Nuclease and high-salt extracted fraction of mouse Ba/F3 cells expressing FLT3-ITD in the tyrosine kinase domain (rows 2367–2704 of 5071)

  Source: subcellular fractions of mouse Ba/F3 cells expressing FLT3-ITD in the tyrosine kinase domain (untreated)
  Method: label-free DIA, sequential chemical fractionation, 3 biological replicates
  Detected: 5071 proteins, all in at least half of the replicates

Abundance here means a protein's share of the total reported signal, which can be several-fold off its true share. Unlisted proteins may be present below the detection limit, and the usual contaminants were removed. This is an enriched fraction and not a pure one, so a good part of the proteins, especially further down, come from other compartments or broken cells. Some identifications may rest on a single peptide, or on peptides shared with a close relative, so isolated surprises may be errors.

  B4galt5 – Beta-1,4-galactosyltransferase 5 [Q9JMK0]: 34 ppm
  Edc3 – Enhancer of mRNA-decapping protein 3 [Q8K2D3]: 34 ppm
  Actr6 – Actin-related protein 6 [Q9D864]: 34 ppm
  Ythdf3 – YTH domain-containing family protein 3 [Q8BYK6]: 34 ppm
  Parp2 – Poly [ADP-ribose] polymerase 2 [O88554]: 34 ppm
  Rab5if – GEL complex subunit OPTI [Q9CQT9]: 34 ppm
  Jade1 – Protein Jade-1 [Q6ZPI0]: 34 ppm
  Cdc37 – Hsp90 co-chaperone Cdc37 [Q61081]: 34 ppm
  Nt5c3a – Cytosolic 5'-nucleotidase 3A [Q9D020]: 34 ppm
  St3gal4 – CMP-N-acetylneuraminate-beta-galactosamide-alpha-2,3-sialyltransferase 4 [Q91Y74]: 34 ppm
  Cnot2 – CCR4-NOT transcription complex subunit 2 [Q8C5L3]: 34 ppm
  Apmap – Adipocyte plasma membrane-associated protein [Q9D7N9]: 34 ppm
  Pam16 – Mitochondrial import inner membrane translocase subunit TIM16 [Q9CQV1]: 34 ppm
  Pold3 – DNA polymerase delta subunit 3 [Q9EQ28]: 34 ppm
  Eny2 – Transcription and mRNA export factor ENY2 [Q9JIX0]: 34 ppm
  Mlycd – Malonyl-CoA decarboxylase, mitochondrial [Q99J39]: 34 ppm
  Praf2 – PRA1 family protein 2 [Q9JIG8]: 34 ppm
  B3GNT2 – N-acetyllactosaminide beta-1,3-N-acetylglucosaminyltransferase 2 [Q9Z222]: 34 ppm
  Pola1 – DNA polymerase alpha catalytic subunit [P33609]: 34 ppm
  Tada2b: 34 ppm
  Psma6 – Proteasome subunit alpha type-6 [Q9QUM9]: 33 ppm
  Rngtt – mRNA-capping enzyme [O55236]: 33 ppm
  Wac – WW domain-containing adapter protein with coiled-coil [Q924H7]: 33 ppm
  Xpnpep1 – Xaa-Pro aminopeptidase 1 [Q6P1B1]: 33 ppm, found in 2 of 3
  Dot1l: 33 ppm
  Slc4a1ap: 33 ppm
  Fkbp5 – Peptidyl-prolyl cis-trans isomerase FKBP5 [Q64378]: 33 ppm
  Cenpp – Centromere protein P [Q9CZ92]: 33 ppm
  Lnpep – Leucyl-cystinyl aminopeptidase [Q8C129]: 33 ppm
  Pdap1 – 28 kDa heat- and acid-stable phosphoprotein [Q3UHX2]: 33 ppm, found in 2 of 3
  Alyref2 – Aly/REF export factor 2 [Q9JJW6]: 33 ppm
  Guf1 – Translation factor Guf1, mitochondrial [Q8C3X4]: 33 ppm
  Heatr3 – HEAT repeat-containing protein 3 [Q8BQM4]: 33 ppm
  Alg1 – Chitobiosyldiphosphodolichol beta-mannosyltransferase [Q921Q3]: 33 ppm
  Cenpu – Centromere protein U [Q8C4M7]: 33 ppm
  Uba1 – Ubiquitin-like modifier-activating enzyme 1 [Q02053]: 33 ppm, found in 2 of 3
  Psmc5 – 26S proteasome regulatory subunit 8 [P62196]: 33 ppm
  Tnpo1 – Transportin-1 [Q8BFY9]: 33 ppm
  Tbl1x – F-box-like/WD repeat-containing protein TBL1X [Q9QXE7]: 33 ppm
  Cox7a2 – Cytochrome c oxidase subunit 7A2, mitochondrial [P48771]: 33 ppm
  Ttf1 – Transcription termination factor 1 [Q62187]: 33 ppm
  Mtfr1l – Mitochondrial fission regulator 1-like [Q9CWE0]: 33 ppm
  S100pbp – S100P-binding protein [Q9D5K4]: 33 ppm
  Dnajb6 – DnaJ homolog subfamily B member 6 [O54946]: 33 ppm
  Cmtm7 – CKLF-like MARVEL transmembrane domain-containing protein 7 [Q9ESD6]: 33 ppm
  Lnpk – Endoplasmic reticulum junction formation protein lunapark [Q7TQ95]: 33 ppm
  Yju2 – Splicing factor YJU2 [Q9D6J3]: 33 ppm
  Cep55 – Centrosomal protein of 55 kDa [Q8BT07]: 33 ppm
  Rsu1 – Ras suppressor protein 1 [Q01730]: 33 ppm
  Pex11b – Peroxisomal membrane protein 11B [Q9Z210]: 33 ppm
  Mrps31 – Small ribosomal subunit protein mS31 [Q61733]: 33 ppm
  Med23 – Mediator of RNA polymerase II transcription subunit 23 [Q80YQ2]: 33 ppm
  Dhx30 – ATP-dependent RNA helicase DHX30 [Q99PU8]: 33 ppm
  Taok3 – Serine/threonine-protein kinase TAO3 [Q8BYC6]: 33 ppm
  Tenm1 – Teneurin-1 [Q9WTS4]: 33 ppm
  Brms1l – Breast cancer metastasis-suppressor 1-like protein [Q3U1T3]: 33 ppm
  Gys1 – Glycogen [starch] synthase, muscle [Q9Z1E4]: 33 ppm
  Elovl1 – Very long chain fatty acid elongase 1 [Q9JLJ5]: 33 ppm
  Prkar2b – cAMP-dependent protein kinase type II-beta regulatory subunit [P31324]: 33 ppm
  Erlin1 – Erlin-1 [Q91X78]: 33 ppm
  Ing5 – Inhibitor of growth protein 5 [Q9D8Y8]: 33 ppm
  Mrps16 – Small ribosomal subunit protein bS16m [Q9CPX7]: 33 ppm
  Ino80b – INO80 complex subunit B [Q99PT3]: 33 ppm
  Atp6v0d1 – V-type proton ATPase subunit d 1 [P51863]: 33 ppm
  Dnajb1 – DnaJ homolog subfamily B member 1 [Q9QYJ3]: 33 ppm
  Usf2 – Upstream stimulatory factor 2 [Q64705]: 33 ppm
  Elf2 – ETS-related transcription factor Elf-2 [Q9JHC9]: 33 ppm
  C1galt1 – Glycoprotein-N-acetylgalactosamine 3-beta-galactosyltransferase 1 [Q9JJ06]: 33 ppm
  Aplf – Aprataxin and PNK-like factor [Q9D842]: 33 ppm
  Mybl2 – Myb-related protein B [P48972]: 33 ppm
  Wasf2 – Actin-binding protein WASF2 [Q8BH43]: 33 ppm
  Mical1 – [F-actin]-monooxygenase MICAL1 [Q8VDP3]: 32 ppm
  Scaf1 – Splicing factor, arginine/serine-rich 19 [Q5U4C3]: 32 ppm
  Ppp2r1b – Serine/threonine-protein phosphatase 2A 65 kDa regulatory subunit A beta isoform [Q7TNP2]: 32 ppm
  Gdi2 – Rab GDP dissociation inhibitor beta [Q61598]: 32 ppm
  Znf24 – Zinc finger protein 24 [Q91VN1]: 32 ppm
  Inpp5d – Phosphatidylinositol 3,4,5-trisphosphate 5-phosphatase 1 [Q9ES52]: 32 ppm
  Ggcx – Vitamin K-dependent gamma-carboxylase [Q9QYC7]: 32 ppm
  Mrps6 – Small ribosomal subunit protein bS6m [P58064]: 32 ppm
  Nle1 – Notchless protein homolog 1 [Q8VEJ4]: 32 ppm
  Mrpl30 – Large ribosomal subunit protein uL30m [Q9D7N6]: 32 ppm
  Nelfb – Negative elongation factor B [Q8C4Y3]: 32 ppm
  Cln6: 32 ppm
  Glrx2 – Glutaredoxin-2, mitochondrial [Q923X4]: 32 ppm
  Ccna2 – Cyclin-A2 [P51943]: 32 ppm
  Tmem223 – Transmembrane protein 223 [Q9CQE2]: 32 ppm
  Nbn – Nibrin [Q9R207]: 32 ppm
  Zbtb33 – Transcriptional regulator Kaiso [Q8BN78]: 32 ppm
  Rnpc3 – RNA-binding region-containing protein 3 [Q3UZ01]: 32 ppm
  Smg9 – Nonsense-mediated mRNA decay factor SMG9 [Q9DB90]: 32 ppm, found in 2 of 3
  Sinhcaf – SIN3-HDAC complex-associated factor [Q8C8M1]: 32 ppm
  Prr11 – Proline-rich protein 11 [Q8BHE0]: 32 ppm
  Polrmt – DNA-directed RNA polymerase, mitochondrial [Q8BKF1]: 32 ppm
  Cnep1r1 – Nuclear envelope phosphatase-regulatory subunit 1 [Q3UJ81]: 32 ppm
  Ube2s – Ubiquitin-conjugating enzyme E2 S [Q921J4]: 32 ppm, found in 2 of 3
  Sp3 – Transcription factor Sp3 [O70494]: 32 ppm
  Tm9sf2 – Transmembrane 9 superfamily member 2 [P58021]: 32 ppm
  Tubgcp2 – Gamma-tubulin complex component 2 [Q921G8]: 32 ppm
  Sec24a – Protein transport protein Sec24A [Q3U2P1]: 32 ppm
  Mpdu1 – Mannose-P-dolichol utilization defect 1 protein [Q9R0Q9]: 32 ppm
  Kmt2b – Histone-lysine N-methyltransferase 2B [O08550]: 32 ppm
  Tex30 – Testis-expressed protein 30 [Q3TUU5]: 32 ppm, found in 2 of 3
  Zdhhc6 – Palmitoyltransferase ZDHHC6 [Q9CPV7]: 32 ppm
  Atf1 – Cyclic AMP-dependent transcription factor ATF-1 [P81269]: 32 ppm
  Mtco1 – Cytochrome c oxidase subunit 1 [P00397]: 32 ppm
  Sec24b: 32 ppm
  Slc25a51 – Mitochondrial nicotinamide adenine dinucleotide transporter SLC25A51 [Q5HZI9]: 32 ppm
  Pigb – GPI alpha-1,2-mannosyltransferase 3 [Q9JJQ0]: 32 ppm
  Dlgap5 – Disks large-associated protein 5 [Q8K4R9]: 32 ppm
  Immp1l – Mitochondrial inner membrane protease subunit 1 [Q9CQU8]: 32 ppm, found in 2 of 3
  Ythdf1 – YTH domain-containing family protein 1 [P59326]: 32 ppm, found in 2 of 3
  Tbp – TATA-box-binding protein [P29037]: 32 ppm
  Gdpd1 – Lysophospholipase D GDPD1 [Q9CRY7]: 32 ppm
  Ap1g1 – AP-1 complex subunit gamma-1 [P22892]: 32 ppm
  Mar-05: 32 ppm
  Slc7a1 – High affinity cationic amino acid transporter 1 [Q09143]: 32 ppm
  Ccnb2 – G2/mitotic-specific cyclin-B2 [P30276]: 32 ppm
  Eppk1 – Epiplakin [Q8R0W0]: 32 ppm
  Mllt10 – Protein AF-10 [O54826]: 31 ppm
  Grsf1 – G-rich sequence factor 1 [Q8C5Q4]: 31 ppm
  Cetn2 – Centrin-2 [Q9R1K9]: 31 ppm
  Wdr83 – WD repeat domain-containing protein 83 [Q9DAJ4]: 31 ppm
  Jmjd1c – Probable JmjC domain-containing histone demethylation protein 2C [Q69ZK6]: 31 ppm
  Nars: 31 ppm
  Ppid – Peptidyl-prolyl cis-trans isomerase D [Q9CR16]: 31 ppm
  Actbl2 – Beta-actin-like protein 2 [Q8BFZ3]: 31 ppm
  Pycr1 – Pyrroline-5-carboxylate reductase 1, mitochondrial [Q922W5]: 31 ppm
  Cyb561d2 – Transmembrane reductase CYB561D2 [Q9WUE3]: 31 ppm, found in 2 of 3
  Dnm2 – Dynamin-2 [P39054]: 31 ppm
  Phc3 – Polyhomeotic-like protein 3 [Q8CHP6]: 31 ppm
  Eloa – Elongin-A [Q8CB77]: 31 ppm
  Kifc5b: 31 ppm
  Zmym3 – Zinc finger MYM-type protein 3 [Q9JLM4]: 31 ppm
  Ptpn2 – Tyrosine-protein phosphatase non-receptor type 2 [Q06180]: 31 ppm
  Gpank1 – G patch domain and ankyrin repeat-containing protein 1 [Q61858]: 31 ppm
  Bod1l – Biorientation of chromosomes in cell division protein 1-like 1 [E9Q6J5]: 31 ppm
  Mafk – Transcription factor MafK [Q61827]: 31 ppm
  Tssc4 – U5 small nuclear ribonucleoprotein TSSC4 [Q9JHE7]: 31 ppm
  Gorasp1 – Golgi reassembly-stacking protein 1 [Q91X51]: 31 ppm
  Tmed4 – Transmembrane emp24 domain-containing protein 4 [Q8R1V4]: 31 ppm
  Bphl – Serine hydrolase BPHL [Q8R164]: 31 ppm
  Tmem9b – Transmembrane protein 9B [Q9JJR8]: 31 ppm
  Smim11a: 31 ppm
  Bbc3 – Bcl-2-binding component 3 [Q99ML1]: 31 ppm
  Lamp2 – Lysosome-associated membrane glycoprotein 2 [P17047]: 31 ppm
  Taf5l – TAF5-like RNA polymerase II p300/CBP-associated factor-associated factor 65 kDa subunit 5L [Q91WQ5]: 31 ppm
  Mrpl22 – Large ribosomal subunit protein uL22m [Q8BU88]: 31 ppm
  Cd63 – CD63 antigen [P41731]: 31 ppm
  Ddx55 – ATP-dependent RNA helicase DDX55 [Q6ZPL9]: 31 ppm
  Gnas: 31 ppm
  Znf800 – Zinc finger protein 800 [Q0VEE6]: 31 ppm
  Mrpl10 – Large ribosomal subunit protein uL10m [Q3TBW2]: 31 ppm
  Nckap1l – Nck-associated protein 1-like [Q8K1X4]: 31 ppm
  Mrpl48 – Large ribosomal subunit protein mL48 [Q8JZS9]: 31 ppm
  Ess2 – Splicing factor ESS-2 homolog [O70279]: 31 ppm
  Rbm47 – RNA-binding protein 47 [Q91WT8]: 31 ppm
  Cdc23 – Cell division cycle protein 23 homolog [Q8BGZ4]: 31 ppm
  Ppox – Protoporphyrinogen oxidase [P51175]: 31 ppm
  Nptn – Neuroplastin [P97300]: 31 ppm
  Arid4b – AT-rich interactive domain-containing protein 4B [A2CG63]: 31 ppm
  Ap1b1 – AP-1 complex subunit beta-1 [O35643]: 31 ppm
  Cnot9 – CCR4-NOT transcription complex subunit 9 [Q9JKY0]: 31 ppm
  Ywhah – 14-3-3 protein eta [P68510]: 31 ppm, found in 2 of 3
  Cdk13 – Cyclin-dependent kinase 13 [Q69ZA1]: 31 ppm
  Foxk1 – Forkhead box protein K1 [P42128]: 31 ppm
  Gorasp2 – Golgi reassembly-stacking protein 2 [Q99JX3]: 31 ppm
  Pinx1 – PIN2/TERF1-interacting telomerase inhibitor 1 [Q9CZX5]: 30 ppm
  Pex1 – Peroxisomal ATPase PEX1 [Q5BL07]: 30 ppm
  Ccnb1 – G2/mitotic-specific cyclin-B1 [P24860]: 30 ppm
  Lars2 – Probable leucine--tRNA ligase, mitochondrial [Q8VDC0]: 30 ppm
  Map4 – Microtubule-associated protein 4 [P27546]: 30 ppm
  Endod1 – Endonuclease domain-containing 1 protein [Q8C522]: 30 ppm
  Mrpl55 – Large ribosomal subunit protein mL55 [Q9CZ83]: 30 ppm
  Ube2l3 – Ubiquitin-conjugating enzyme E2 L3 [P68037]: 30 ppm, found in 2 of 3
  Fastkd5 – FAST kinase domain-containing protein 5, mitochondrial [Q7TMV3]: 30 ppm
  Acap1 – Arf-GAP with coiled-coil, ANK repeat and PH domain-containing protein 1 [Q8K2H4]: 30 ppm
  Fcer1g – High affinity immunoglobulin epsilon receptor subunit gamma [P20491]: 30 ppm
  Taf8 – Transcription initiation factor TFIID subunit 8 [Q9EQH4]: 30 ppm
  Gcc2 – GRIP and coiled-coil domain-containing protein 2 [Q8CHG3]: 30 ppm
  Nfic – Nuclear factor 1 C-type [P70255]: 30 ppm
  Mllt1: 30 ppm
  Dnajc16 – DnaJ homolog subfamily C member 16 [Q80TN4]: 30 ppm
  Dnajc13: 30 ppm
  Med8 – Mediator of RNA polymerase II transcription subunit 8 [Q9D7W5]: 30 ppm
  Ifrd2 – Interferon-related developmental regulator 2 [Q9D8U0]: 30 ppm
  Gon4l – GON-4-like protein [Q9DB00]: 30 ppm
  Znf687 – Zinc finger protein 687 [Q9D2D7]: 30 ppm
  Tkt – Transketolase [P40142]: 30 ppm
  Taco1 – Translational activator of cytochrome c oxidase 1 [Q8K0Z7]: 30 ppm
  Cdk7 – Cyclin-dependent kinase 7 [Q03147]: 30 ppm
  Stx6 – Syntaxin-6 [Q9JKK1]: 30 ppm
  Mark2 – Serine/threonine-protein kinase MARK2 [Q05512]: 30 ppm
  Zscan26 – Zinc finger and SCAN domain-containing protein 26 [Q5RJ54]: 30 ppm
  Arfgap2 – ADP-ribosylation factor GTPase-activating protein 2 [Q99K28]: 30 ppm
  Nsun4: 30 ppm
  Atr – Serine/threonine-protein kinase ATR [Q9JKK8]: 30 ppm
  Ube2g2 – Ubiquitin-conjugating enzyme E2 G2 [P60605]: 30 ppm
  Stk26 – Serine/threonine-protein kinase 26 [Q99JT2]: 30 ppm, found in 2 of 3
  Ddx28 – Probable ATP-dependent RNA helicase DDX28 [Q9CWT6]: 30 ppm
  Nsl1 – Kinetochore-associated protein NSL1 homolog [Q8K305]: 30 ppm
  Nfxl1: 30 ppm
  Naa50 – N-alpha-acetyltransferase 50 [Q6PGB6]: 30 ppm, found in 2 of 3
  Ccdc124 – Coiled-coil domain-containing protein 124 [Q9D8X2]: 30 ppm
  Ubqln1 – Ubiquilin-1 [Q8R317]: 30 ppm
  Prim2 – DNA primase large subunit [P33610]: 30 ppm
  Psmd8 – 26S proteasome non-ATPase regulatory subunit 8 [Q9CX56]: 30 ppm
  Dtd1 – D-aminoacyl-tRNA deacylase 1 [Q9DD18]: 30 ppm
  Trmt2a – tRNA (uracil-5-)-methyltransferase homolog A [Q8BNV1]: 30 ppm
  Plscr1 – Phospholipid scramblase 1 [Q9JJ00]: 30 ppm
  Znf48 – Zinc finger protein 48 [Q3US17]: 30 ppm
  Bola1 – BolA-like protein 1 [Q9D8S9]: 30 ppm
  Cnp – 2',3'-cyclic-nucleotide 3'-phosphodiesterase [P16330]: 30 ppm
  Bard1 – BRCA1-associated RING domain protein 1 [O70445]: 30 ppm
  Rala – Ras-related protein Ral-A [P63321]: 29 ppm
  Oxsm – 3-oxoacyl-[acyl-carrier-protein] synthase, mitochondrial [Q9D404]: 29 ppm
  Zfp654: 29 ppm
  Hmg20b – SWI/SNF-related matrix-associated actin-dependent regulator of chromatin subfamily E member 1-related [Q9Z104]: 29 ppm
  B3gat3 – Galactosylgalactosylxylosylprotein 3-beta-glucuronosyltransferase 3 [P58158]: 29 ppm
  Rhot2 – Mitochondrial Rho GTPase 2 [Q8JZN7]: 29 ppm
  Daxx – Death domain-associated protein 6 [O35613]: 29 ppm
  Gpatch8 – G patch domain-containing protein 8 [A2A6A1]: 29 ppm
  Hsd17b11 – Estradiol 17-beta-dehydrogenase 11 [Q9EQ06]: 29 ppm
  Zmym5 – Zinc finger MYM-type protein 5 [Q3U2E2]: 29 ppm
  Pold2 – DNA polymerase delta subunit 2 [O35654]: 29 ppm
  Cnot3 – CCR4-NOT transcription complex subunit 3 [Q8K0V4]: 29 ppm
  Rsrc2 – Arginine/serine-rich coiled-coil protein 2 [A2RTL5]: 29 ppm
  Lss – Lanosterol synthase [Q8BLN5]: 29 ppm
  Cse1l – Exportin-2 [Q9ERK4]: 29 ppm
  Ilvbl – 2-hydroxyacyl-CoA lyase 2 [Q8BU33]: 29 ppm
  Pola2 – DNA polymerase alpha subunit B [P33611]: 29 ppm
  Has1 – Hyaluronan synthase 1 [Q61647]: 29 ppm, found in 2 of 3
  Asah1 – Acid ceramidase [Q9WV54]: 29 ppm
  Bud23 – 18S rRNA (guanine-N(7))-methyltransferase [Q9CY21]: 29 ppm
  Alg10b – Dol-P-Glc:Glc(2)Man(9)GlcNAc(2)-PP-Dol alpha-1,2-glucosyltransferase [Q3UGP8]: 29 ppm
  Pdcd6 – Programmed cell death protein 6 [P12815]: 29 ppm
  Psmb2 – Proteasome subunit beta type-2 [Q9R1P3]: 29 ppm
  Mrpl2 – Large ribosomal subunit protein uL2m [Q9D773]: 29 ppm
  Npat – Protein NPAT [Q8BMA5]: 29 ppm
  Ranbp1 – Ran-specific GTPase-activating protein [P34022]: 29 ppm, found in 2 of 3
  Prdm15 – PR domain zinc finger protein 15 [E9Q8T2]: 29 ppm
  Sgo1 – Shugoshin 1 [Q9CXH7]: 29 ppm
  Tdrd3 – Tudor domain-containing protein 3 [Q91W18]: 29 ppm
  Cdc16 – Cell division cycle protein 16 homolog [Q8R349]: 29 ppm
  Plek – Pleckstrin [Q9JHK5]: 29 ppm
  Zeb1 – Zinc finger E-box-binding homeobox 1 [Q64318]: 29 ppm
  Pigo – GPI ethanolamine phosphate transferase 3, catalytic subunit [Q9JJI6]: 29 ppm
  Cdk2 – Cyclin-dependent kinase 2 [P97377]: 29 ppm
  Vwa5a – von Willebrand factor A domain-containing protein 5A [Q99KC8]: 29 ppm
  Tmem165 – Putative divalent cation/proton antiporter TMEM165 [P52875]: 29 ppm, found in 2 of 3
  Snap29 – Synaptosomal-associated protein 29 [Q9ERB0]: 29 ppm
  Denr – Density-regulated protein [Q9CQJ6]: 29 ppm, found in 2 of 3
  Lrp12 – Low-density lipoprotein receptor-related protein 12 [Q8BUJ9]: 29 ppm
  Mpc1 – Mitochondrial pyruvate carrier 1 [P63030]: 29 ppm
  Clip1 – CAP-Gly domain-containing linker protein 1 [Q922J3]: 29 ppm
  Pip4k2a – Phosphatidylinositol 5-phosphate 4-kinase type-2 alpha [O70172]: 29 ppm
  Prpsap1 – Phosphoribosyl pyrophosphate synthase-associated protein 1 [Q9D0M1]: 29 ppm
  Polr3b – DNA-directed RNA polymerase III subunit RPC2 [P59470]: 29 ppm
  Zfp809 – Zinc finger protein 809 [G3X9G7]: 29 ppm
  Samsn1 – SAM domain-containing protein SAMSN-1 [P57725]: 29 ppm, found in 2 of 3
  Limd1 – LIM domain-containing protein 1 [Q9QXD8]: 29 ppm
  Rab33b – Ras-related protein Rab-33B [O35963]: 29 ppm
  Ctdnep1 – CTD nuclear envelope phosphatase 1 [Q3TP92]: 29 ppm
  Kat6a – Histone acetyltransferase KAT6A [Q8BZ21]: 29 ppm
  Phf20l1 – PHD finger protein 20-like protein 1 [Q8CCJ9]: 29 ppm
  Znf385a – Zinc finger protein 385A [Q8VD12]: 29 ppm, found in 2 of 3
  Slc30a7 – Zinc transporter 7 [Q9JKN1]: 29 ppm
  Gins2 – DNA replication complex GINS protein PSF2 [Q9D600]: 29 ppm
  Gpatch1 – G patch domain-containing protein 1 [Q9DBM1]: 29 ppm
  Pcf11 – Pre-mRNA cleavage complex 2 protein Pcf11 [G3X9Z4]: 28 ppm
  Psma5 – Proteasome subunit alpha type-5 [Q9Z2U1]: 28 ppm
  Parvg – Gamma-parvin [Q9ERD8]: 28 ppm
  Brca1 – Breast cancer type 1 susceptibility protein homolog [P48754]: 28 ppm
  Gatad1 – GATA zinc finger domain-containing protein 1 [Q920S3]: 28 ppm
  Golga5 – Golgin subfamily A member 5 [Q9QYE6]: 28 ppm
  Camk2g – Calcium/calmodulin-dependent protein kinase type II subunit gamma [Q923T9]: 28 ppm
  Topbp1 – DNA topoisomerase 2-binding protein 1 [Q6ZQF0]: 28 ppm
  Med17 – Mediator of RNA polymerase II transcription subunit 17 [Q8VCD5]: 28 ppm
  Iscu – Iron-sulfur cluster assembly enzyme ISCU [Q9D7P6]: 28 ppm
  Emilin1 – EMILIN-1 [Q99K41]: 28 ppm
  Ube4a – Ubiquitin conjugation factor E4 A [E9Q735]: 28 ppm
  Gzf1 – GDNF-inducible zinc finger protein 1 [Q4VBD9]: 28 ppm
  Arid3a – AT-rich interactive domain-containing protein 3A [Q62431]: 28 ppm
  Prdx6 – Peroxiredoxin-6 [O08709]: 28 ppm
  Zfc3h1: 28 ppm
  Atf7 – Cyclic AMP-dependent transcription factor ATF-7 [Q8R0S1]: 28 ppm
  Taf11 – Transcription initiation factor TFIID subunit 11 [Q99JX1]: 28 ppm
  Golga4 – Golgin subfamily A member 4 [Q91VW5]: 28 ppm
  Hk3 – Hexokinase-3 [Q3TRM8]: 28 ppm
  Cenpt – Centromere protein T [Q3TJM4]: 28 ppm
  Taf6l – TAF6-like RNA polymerase II p300/CBP-associated factor-associated factor 65 kDa subunit 6L [Q8R2K4]: 28 ppm
  Pomgnt1 – Protein O-linked-mannose beta-1,2-N-acetylglucosaminyltransferase 1 [Q91X88]: 28 ppm
  Gpatch11 – G patch domain-containing protein 11 [Q3UFS4]: 28 ppm
  Timm21 – Mitochondrial import inner membrane translocase subunit Tim21 [Q8CCM6]: 28 ppm
  Usp48 – Ubiquitin carboxyl-terminal hydrolase 48 [Q3V0C5]: 28 ppm
  Trpv4 – Transient receptor potential cation channel subfamily V member 4 [Q9EPK8]: 28 ppm
  Mettl3 – N(6)-adenosine-methyltransferase catalytic subunit METTL3 [Q8C3P7]: 28 ppm
  Trim33 – E3 ubiquitin-protein ligase TRIM33 [Q99PP7]: 28 ppm
  Itgb1 – Integrin beta-1 [P09055]: 28 ppm
  Mrpl3 – Large ribosomal subunit protein uL3m [Q99N95]: 28 ppm
  Itsn2 – Intersectin-2 [Q9Z0R6]: 28 ppm
  Med10 – Mediator of RNA polymerase II transcription subunit 10 [Q9CXU0]: 28 ppm
  Wwp2 – NEDD4-like E3 ubiquitin-protein ligase WWP2 [Q9DBH0]: 28 ppm
  Fosl2 – Fos-related antigen 2 [P47930]: 28 ppm
  Chmp1b2 – Charged multivesicular body protein 1B2 [Q9CQD4]: 28 ppm
  Acsf2 – Medium-chain acyl-CoA ligase ACSF2, mitochondrial [Q8VCW8]: 28 ppm
  Arhgap4: 28 ppm, found in 2 of 3
  Tapt1 – Transmembrane anterior posterior transformation protein 1 [Q4VBD2]: 28 ppm
  Mbnl3 – Muscleblind-like protein 3 [Q8R003]: 27 ppm
  Ralgapb – Ral GTPase-activating protein subunit beta [Q8BQZ4]: 27 ppm
  Dcxr – L-xylulose reductase [Q91X52]: 27 ppm, found in 2 of 3
  Pin1 – Peptidyl-prolyl cis-trans isomerase NIMA-interacting 1 [Q9QUR7]: 27 ppm
  Nploc4 – Nuclear protein localization protein 4 homolog [P60670]: 27 ppm
  Acbd5 – Acyl-CoA-binding domain-containing protein 5 [Q5XG73]: 27 ppm
  Foxk2 – Forkhead box protein K2 [Q3UCQ1]: 27 ppm
  Tmem131 – Transmembrane protein 131 [O70472]: 27 ppm
  Rdh14 – Retinol dehydrogenase 14 [Q9ERI6]: 27 ppm
  Cox20 – Cytochrome c oxidase assembly protein COX20, mitochondrial [Q9D7J4]: 27 ppm
  Ctsa – Lysosomal protective protein [P16675]: 27 ppm
  Hsd17b8 – (3R)-3-hydroxyacyl-CoA dehydrogenase [P50171]: 27 ppm
  Taf10 – Transcription initiation factor TFIID subunit 10 [Q8K0H5]: 27 ppm
  Tmem161a – Transmembrane protein 161A [Q8VCA6]: 27 ppm
  Mettl9 – Protein-L-histidine N-pros-methyltransferase [Q9EPL4]: 27 ppm
  Kmt2c – Histone-lysine N-methyltransferase 2C [Q8BRH4]: 27 ppm
  Kat8 – Histone acetyltransferase KAT8 [Q9D1P2]: 27 ppm
  Timmdc1 – Complex I assembly factor TIMMDC1, mitochondrial [Q8BUY5]: 27 ppm
  Tusc3 – Dolichyl-diphosphooligosaccharide--protein glycosyltransferase subunit TUSC3 [Q8BTV1]: 27 ppm
  Opa3 – Optic atrophy 3 protein homolog [Q505D7]: 27 ppm
  Fam136a – Protein FAM136A [Q9CR98]: 27 ppm
  Vps25 – Vacuolar protein-sorting-associated protein 25 [Q9CQ80]: 27 ppm, found in 2 of 3
  Rcor2 – REST corepressor 2 [Q8C796]: 27 ppm
  Cast – Calpastatin [P51125]: 27 ppm
  Btk – Tyrosine-protein kinase BTK [P35991]: 27 ppm
  Cyba – Cytochrome b-245 light chain [Q61462]: 27 ppm
  Tmem126a – Transmembrane protein 126A [Q9D8Y1]: 27 ppm
  Lamtor2 – Ragulator complex protein LAMTOR2 [Q9JHS3]: 27 ppm
  Slc25a46 – Mitochondrial outer membrane protein SLC25A46 [Q9CQS4]: 27 ppm
  Mgst3 – Glutathione S-transferase 3, mitochondrial [Q9CPU4]: 27 ppm
  Dipk2a – Divergent protein kinase domain 2A [Q3USZ8]: 27 ppm